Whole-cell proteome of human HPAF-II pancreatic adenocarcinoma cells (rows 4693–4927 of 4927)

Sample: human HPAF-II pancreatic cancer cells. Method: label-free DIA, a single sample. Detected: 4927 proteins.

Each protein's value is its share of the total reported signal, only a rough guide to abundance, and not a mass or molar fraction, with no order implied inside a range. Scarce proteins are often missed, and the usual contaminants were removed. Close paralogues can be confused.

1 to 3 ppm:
- Abl interactor 2 (ABI2) [Q9NYB9]
- ADP-ribosylation factor-like protein 6-interacting protein 4 (ARL6IP4) [Q66PJ3]
- Calpain-7 (CAPN7) [Q9Y6W3]
- Coiled-coil and C2 domain-containing protein 1A (CC2D1A) [Q6P1N0]
- Coiled-coil domain-containing protein 43 (CCDC43) [Q96MW1]
- Liver carboxylesterase 1 (CES1) [P23141]
- Cilia- and flagella-associated protein 36 (CFAP36) [Q96G28]
- Metal transporter CNNM3 (CNNM3) [Q8NE01]
- Cytoplasmic FMR1-interacting protein 2 (CYFIP2) [Q96F07]
- Deoxyhypusine hydroxylase (DOHH) [Q9BU89]
- EGF domain-specific O-linked N-acetylglucosamine transferase (EOGT) [Q5NDL2]
- GTPase Era, mitochondrial (ERAL1) [O75616]
- F-box only protein 2 (FBXO2) [Q9UK22]
- ARF GTPase-activating protein GIT2 (GIT2) [Q14161]
- Protein deacetylase HDAC6 (HDAC6) [Q9UBN7]
- Homogentisate 1,2-dioxygenase (HGD) [Q93099]
- Huntingtin-interacting protein 1 (HIP1) [O00291]
- Inositol 1,4,5-trisphosphate receptor-interacting protein (ITPRIP) [Q8IWB1]
- Uncharacterized protein KIAA1143 (KIAA1143) [Q96AT1]
- Alpha-mannosidase 2C1 (MAN2C1) [Q9NTJ4]
- Methyltransferase-like 26 (METTL26) [Q96S19]
- Large ribosomal subunit protein bL35m (MRPL35) [Q9NZE8]
- Unconventional myosin-Vc (MYO5C) [Q9NQX4]
- E3 SUMO-protein ligase NSE2 (NSMCE2) [Q96MF7]
- Propionyl-CoA carboxylase beta chain, mitochondrial (PCCB) [P05166]
- 1-phosphatidylinositol 4,5-bisphosphate phosphodiesterase delta-3 (PLCD3) [Q8N3E9]
- DNA-directed RNA polymerase II subunit GRINL1A, isoforms 4/5 (POLR2M) [Q6EEV4]
- DNA-directed RNA polymerase III subunit RPC3 (POLR3C) [Q9BUI4]
- Prostaglandin reductase 3 (PTGR3) [Q8N4Q0]
- Tyrosine-protein phosphatase non-receptor type 2 (PTPN2) [P17706]
- Tyrosine-protein phosphatase non-receptor type 3 (PTPN3) [P26045]
- Rab5 GDP/GTP exchange factor (RABGEF1) [Q9UJ41]
- Ras GTPase-activating protein 4B (RASA4B) [C9J798]
- RNA-binding protein 38 (RBM38) [Q9H0Z9]
- Pseudouridylate synthase RPUSD4, mitochondrial (RPUSD4) [Q96CM3]
- Long-chain fatty acid transport protein 1 (SLC27A1) [Q6PCB7]
- Equilibrative nucleoside transporter 1 (SLC29A1) [Q99808]
- Transcription initiation factor TFIID subunit 7 (TAF7) [Q15545]
- Tyrosyl-DNA phosphodiesterase 2 (TDP2) [O95551]
- Talin-2 (TLN2) [Q9Y4G6]
- Torsin-3A (TOR3A) [Q9H497]
- E3 ubiquitin-protein ligase TRIM22 (TRIM22) [Q8IYM9]
- Pseudouridylate synthase TRUB1 (TRUB1) [Q8WWH5]
- tRNA-splicing endonuclease subunit Sen2 (TSEN2) [Q8NCE0]
- Tetratricopeptide repeat protein 4 (TTC4) [O95801]
- Gamma-tubulin complex component 3 (TUBGCP3) [Q96CW5]
- Uracil-DNA glycosylase (UNG) [P13051]
- Ubiquitin carboxyl-terminal hydrolase 36 (USP36) [Q9P275]
- Vesicle-associated membrane protein 4 (VAMP4) [O75379]
- Exportin-6 (XPO6) [Q96QU8]
- 3'-5' RNA helicase YTHDC2 (YTHDC2) [Q9H6S0]

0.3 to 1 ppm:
- AP2-associated protein kinase 1 (AAK1) [Q2M2I8]
- Acetyl-coenzyme A synthetase 2-like, mitochondrial (ACSS1) [Q9NUB1]
- ATPase family gene 2 protein homolog B (AFG2B) [Q9BVQ7]
- Arf-GAP with GTPase, ANK repeat and PH domain-containing protein 3 (AGAP3) [Q96P47]
- 5-aminolevulinate synthase, non-specific, mitochondrial (ALAS1) [P13196]
- Serine/threonine-protein phosphatase 6 regulatory ankyrin repeat subunit C (ANKRD52) [Q8NB46]
- Rho GTPase-activating protein 26 (ARHGAP26) [Q9UNA1]
- Rho GTPase-activating protein 29 (ARHGAP29) [Q52LW3]
- Serine-protein kinase ATM (ATM) [Q13315]
- Beta-1,3-glucosyltransferase (B3GLCT) [Q6Y288]
- Basal cell adhesion molecule (BCAM) [P50895]
- Bromodomain-containing protein 8 (BRD8) [Q9H0E9]
- BTB/POZ domain-containing protein 2 (BTBD2) [Q9BX70]
- Calcium/calmodulin-dependent protein kinase type 1D (CAMK1D) [Q8IU85]
- Ubiquitin-conjugating enzyme E2 R1 (CDC34) [P49427]
- Chromodomain Y-like protein (CDYL) [Q9Y232]
- Centrosomal protein of 97 kDa (CEP97) [Q8IW35]
- Chromodomain-helicase-DNA-binding protein 8 (CHD8) [Q9HCK8]
- Serine/threonine-protein kinase Chk1 (CHEK1) [O14757]
- Protein Churchill (CHURC1) [Q8WUH1]
- Metal transporter CNNM4 (CNNM4) [Q6P4Q7]
- Protein canopy homolog 4 (CNPY4) [Q8N129]
- Collagen alpha-1(XI) chain (COL11A1) [P12107]
- Collagen triple helix repeat-containing protein 1 (CTHRC1) [Q96CG8]
- Pre-mRNA-splicing factor CWC25 homolog (CWC25) [Q9NXE8]
- Dephospho-CoA kinase domain-containing protein (DCAKD) [Q8WVC6]
- DnaJ homolog subfamily B member 2 (DNAJB2) [P25686]
- Dedicator of cytokinesis protein 10 (DOCK10) [Q96BY6]
- Dipeptidase 1 (DPEP1) [P16444]
- Probable E3 ubiquitin-protein ligase DTX2 (DTX2) [Q86UW9]
- Histone acetyltransferase p300 (EP300) [Q09472]
- Exonuclease 3'-5' domain-containing protein 2 (EXD2) [Q9NVH0]
- Gastrotropin (FABP6) [P51161]
- Acyl-CoA 6-desaturase (FADS2) [O95864]
- Fibrillin-1 (FBN1) [P35555]
- F-box/LRR-repeat protein 20 (FBXL20) [Q96IG2]
- F-box only protein 3 (FBXO3) [Q9UK99]
- F-box/WD repeat-containing protein 11 (FBXW11) [Q9UKB1]
- Fructosamine-3-kinase (FN3K) [Q9H479]
- Focadhesin (FOCAD) [Q5VW36]
- Forkhead box protein P1 (FOXP1) [Q9H334]
- Folylpolyglutamate synthase, mitochondrial (FPGS) [Q05932]
- FERM domain-containing protein 6 (FRMD6) [Q96NE9]
- Fibronectin type III and SPRY domain-containing protein 1 (FSD1) [Q9BTV5]
- Sodium/potassium-transporting ATPase subunit gamma (FXYD2) [P54710]
- Polypeptide N-acetylgalactosaminyltransferase 1 (GALNT1) [Q10472]
- Glutamyl-tRNA(Gln) amidotransferase subunit C, mitochondrial (GATC) [O43716]
- Glutathione hydrolase 7 (GGT7) [Q9UJ14]
- Glycerol kinase (GK) [P32189]
- Guanine nucleotide-binding protein G(I)/G(S)/G(O) subunit gamma-4 (GNG4) [P50150]
- Protein GOLM2 (GOLM2) [Q6P4E1]
- HAUS augmin-like complex subunit 4 (HAUS4) [Q9H6D7]
- E3 ubiquitin-protein ligase HECTD3 (HECTD3) [Q5T447]
- Hypoxia-inducible factor 1-alpha inhibitor (HIF1AN) [Q9NWT6]
- Histone PARylation factor 1 (HPF1) [Q9NWY4]
- BLOC-2 complex member HPS3 (HPS3) [Q969F9]
- BLOC-2 complex member HPS6 (HPS6) [Q86YV9]
- Heat shock 70 kDa protein 12A (HSPA12A) [O43301]
- Basement membrane-specific heparan sulfate proteoglycan core protein (HSPG2) [P98160]
- Alpha-L-iduronidase (IDUA) [P35475]
- Insulin-like growth factor-binding protein 7 (IGFBP7) [Q16270]
- Inhibitor of nuclear factor kappa-B kinase subunit beta (IKBKB) [O14920]
- Interferon regulatory factor 2-binding protein 1 (IRF2BP1) [Q8IU81]
- Keratinocyte-associated transmembrane protein 2 (KCT2) [Q8NC54]
- BTB/POZ domain-containing protein KCTD5 (KCTD5) [Q9NXV2]
- Protein TALPID3 (KIAA0586) [Q9BVV6]
- Kinesin-associated protein 3 (KIFAP3) [Q92845]
- Kinesin light chain 3 (KLC3) [Q6P597]
- Kinesin light chain 4 (KLC4) [Q9NSK0]
- Leucine carboxyl methyltransferase 1 (LCMT1) [Q9UIC8]
- Low density lipoprotein receptor adapter protein 1 (LDLRAP1) [Q5SW96]
- Galectin-9B (LGALS9B) [Q3B8N2]
- Lysyl oxidase homolog 4 (LOXL4) [Q96JB6]
- Volume-regulated anion channel subunit LRRC8C (LRRC8C) [Q8TDW0]
- Volume-regulated anion channel subunit LRRC8E (LRRC8E) [Q6NSJ5]
- Melanoma-associated antigen D1 (MAGED1) [Q9Y5V3]
- Mitogen-activated protein kinase 8 (MAPK8) [P45983]
- tRNA N(3)-cytidine methyltransferase METTL2B (METTL2B) [Q6P1Q9]
- Protein AF1q (MLLT11) [Q13015]
- CDK-activating kinase assembly factor MAT1 (MNAT1) [P51948]
- Macrophage-stimulating protein receptor (MST1R) [Q04912]
- Methionine synthase (MTR) [Q99707]
- Interferon-induced GTP-binding protein Mx2 (MX2) [P20592]
- Myosin light chain 6B (MYL6B) [P14649]
- Protein NCBP2AS2 (NCBP2AS2) [Q69YL0]
- Cytoplasmic protein NCK2 (NCK2) [O43639]
- Adaptin ear-binding coat-associated protein 1 (NECAP1) [Q8NC96]
- Nectin-3 (NECTIN3) [Q9NQS3]
- NOP protein chaperone 1 (NOPCHAP1) [Q8N5I9]
- Carboxyl-terminal PDZ ligand of neuronal nitric oxide synthase protein (NOS1AP) [O75052]
- Neurogenic locus notch homolog protein 2 (NOTCH2) [Q04721]
- Neuropilin-1 (NRP1) [O14786]
- Numb-like protein (NUMBL) [Q9Y6R0]
- Oxysterol-binding protein-related protein 5 (OSBPL5) [Q9H0X9]
- Osteopetrosis-associated transmembrane protein 1 (OSTM1) [Q86WC4]
- Prolyl 3-hydroxylase 3 (P3H3) [Q8IVL6]
- Platelet-activating factor acetylhydrolase 2, cytoplasmic (PAFAH2) [Q99487]
- Pantothenate kinase 2, mitochondrial (PANK2) [Q9BZ23]
- Beta-parvin (PARVB) [Q9HBI1]
- Poly(rC)-binding protein 4 (PCBP4) [P57723]
- [Pyruvate dehydrogenase (acetyl-transferring)] kinase isozyme 3, mitochondrial (PDK3) [Q15120]
- PDZ and LIM domain protein 2 (PDLIM2) [Q96JY6]
- Polyhomeotic-like protein 3 (PHC3) [Q8NDX5]
- PHD finger protein 3 (PHF3) [Q92576]
- Pleckstrin homology-like domain family B member 1 (PHLDB1) [Q86UU1]
- Pleckstrin homology-like domain family B member 2 (PHLDB2) [Q86SQ0]
- Serine/threonine-protein kinase PLK1 (PLK1) [P53350]
- Phospholipid phosphatase 1 (PLPP1) [O14494]
- DNA polymerase alpha catalytic subunit (POLA1) [P09884]
- DNA polymerase epsilon catalytic subunit A (POLE) [Q07864]
- DNA polymerase epsilon subunit 4 (POLE4) [Q9NR33]
- DNA-directed RNA polymerase II subunit RPB9 (POLR2I) [P36954]
- Protein phosphatase 1 regulatory subunit 12C (PPP1R12C) [Q9BZL4]
- cAMP-dependent protein kinase catalytic subunit beta (PRKACB) [P22694]
- 5'-AMP-activated protein kinase subunit gamma-2 (PRKAG2) [Q9UGJ0]
- cGMP-dependent protein kinase 1 (PRKG1) [Q13976]
- Queuine tRNA-ribosyltransferase accessory subunit 2 (QTRT2) [Q9H974]
- Ras-related protein Rab-33B (RAB33B) [Q9H082]
- Ras-related protein Rab-9B (RAB9B) [Q9NP90]
- Rab GTPase-activating protein 1-like, isoform 10 (RABGAP1L) [B7ZAP0]
- RAF proto-oncogene serine/threonine-protein kinase (RAF1) [P04049]
- Ran-binding protein 6 (RANBP6) [O60518]
- RB1-inducible coiled-coil protein 1 (RB1CC1) [Q8TDY2]
- RNA-binding protein 4B (RBM4B) [Q9BQ04]
- RNA-binding protein 6 (RBM6) [P78332]
- DNA-binding protein RFX5 (RFX5) [P48382]
- RNA polymerase II-associated protein 1 (RPAP1) [Q9BWH6]
- Ribosomal protein eL22-like (RPL22L1) [Q6P5R6]
- Ribonucleoside-diphosphate reductase subunit M2 B (RRM2B) [Q7LG56]
- Ribosomal RNA processing protein 36 homolog (RRP36) [Q96EU6]
- Retrotransposon Gag-like protein 8C (RTL8C) [A6ZKI3]
- Retinoid-inducible serine carboxypeptidase (SCPEP1) [Q9HB40]
- Selenoprotein H (SELENOH) [Q8IZQ5]
- Selenoprotein S (SELENOS) [Q9BQE4]
- Histone-lysine N-methyltransferase SETD1A (SETD1A) [O15047]
- Small glutamine-rich tetratricopeptide repeat-containing protein beta (SGTB) [Q96EQ0]
- SHC SH2 domain-binding protein 1 (SHCBP1) [Q8NEM2]
- Nucleotide exchange factor SIL1 (SIL1) [Q9H173]
- Solute carrier family 15 member 1 (SLC15A1) [P46059]
- Solute carrier family 25 member 36 (SLC25A36) [Q96CQ1]
- Ribosome biogenesis protein SLX9 homolog (SLX9) [Q9NSI2]
- Stromal membrane-associated protein 2 (SMAP2) [Q8WU79]
- SWI/SNF-related matrix-associated actin-dependent regulator of chromatin subfamily D member 1 (SMARCD1) [Q96GM5]
- Serine/threonine-protein kinase SMG1 (SMG1) [Q96Q15]
- Sphingomyelin phosphodiesterase 3 (SMPD3) [Q9NY59]
- Smoothelin (SMTN) [P53814]
- Sorting nexin-17 (SNX17) [Q15036]
- Mitochondrial inner membrane m-AAA protease component paraplegin (SPG7) [Q9UQ90]
- S1 RNA-binding domain-containing protein 1 (SRBD1) [Q8N5C6]
- AMSH-like protease (STAMBPL1) [Q96FJ0]
- Transcription initiation factor TFIID subunit 5 (TAF5) [Q15542]
- TBC1 domain family member 10A (TBC1D10A) [Q9BXI6]
- TBC1 domain family member 8 (TBC1D8) [O95759]
- TRPM8 channel-associated factor 1 (TCAF1) [Q9Y4C2]
- Tight junction-associated protein 1 (TJAP1) [Q5JTD0]
- Serine/threonine-protein kinase tousled-like 2 (TLK2) [Q86UE8]
- Transmembrane protein 115 (TMEM115) [Q12893]
- Transmembrane protein 51 (TMEM51) [Q9NW97]
- Proton-transporting V-type ATPase complex assembly regulator TMEM9 (TMEM9) [Q9P0T7]
- Thioredoxin-related transmembrane protein 4 (TMX4) [Q9H1E5]
- Tensin-4 (TNS4) [Q8IZW8]
- Tumor protein 63 (TP63) [Q9H3D4]
- Tripartite motif-containing protein 5 (TRIM5) [Q9C035]
- Transient receptor potential cation channel subfamily M member 4 (TRPM4) [Q8TD43]
- Tuberin (TSC2) [P49815]
- Twisted gastrulation protein homolog 1 (TWSG1) [Q9GZX9]
- Ubiquitin-conjugating enzyme E2 variant 3 (UEVLD) [Q8IX04]
- E3 ubiquitin-protein ligase UHRF2 (UHRF2) [Q96PU4]
- Unconventional prefoldin RPB5 interactor 1 (URI1) [O94763]
- Zinc finger and BTB domain-containing protein 7A (ZBTB7A) [O95365]
- Zinc finger MYM-type protein 4 (ZMYM4) [Q5VZL5]
- Zinc finger protein 281 (ZNF281) [Q9Y2X9]
- E3 SUMO-protein ligase ZNF451 (ZNF451) [Q9Y4E5]

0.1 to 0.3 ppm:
- Acyl-CoA-binding domain-containing protein 7 (ACBD7) [Q8N6N7]
- Copine-7 (CPNE7) [Q9UBL6]
- Discoidin domain-containing receptor 2 (DDR2) [Q16832]
- Iron-responsive element-binding protein 2 (IREB2) [P48200]
- Interstitial collagenase (MMP1) [P03956]
- Protein NDRG2 (NDRG2) [Q9UN36]
- Nucleolus and neural progenitor protein (NEPRO) [Q6NW34]
- Sulfotransferase 1A1 (SULT1A1) [P50225]
- Transforming growth factor beta-1-induced transcript 1 protein (TGFB1I1) [O43294]
- mRNA decay activator protein ZFP36L1 (ZFP36L1) [Q07352]
- Zinc finger HIT domain-containing protein 2 (ZNHIT2) [Q9UHR6]